Bacillus subtilis pyk (Pyruvate kinase)

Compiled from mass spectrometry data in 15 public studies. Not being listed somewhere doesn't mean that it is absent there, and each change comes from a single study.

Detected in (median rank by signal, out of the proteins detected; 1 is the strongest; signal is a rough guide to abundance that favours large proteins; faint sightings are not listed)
  spores and germinating cells | rank 46 of 1500 (1 study)
  spores | rank 53 of 1500 (2 studies, 25 to 81)
  pellicle biofilm | rank 71 of 2500 (1 study)
  cultured cells | rank 74 of 1600 (9 studies, middle half 57 to 81)

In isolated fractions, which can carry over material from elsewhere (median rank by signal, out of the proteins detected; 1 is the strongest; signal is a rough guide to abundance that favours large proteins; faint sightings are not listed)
  cultured cells, soluble fraction | rank 29 of 1700 (1 study)
  cultured cells, cytosol | rank 120 of 930 (2 studies, 85 to 150)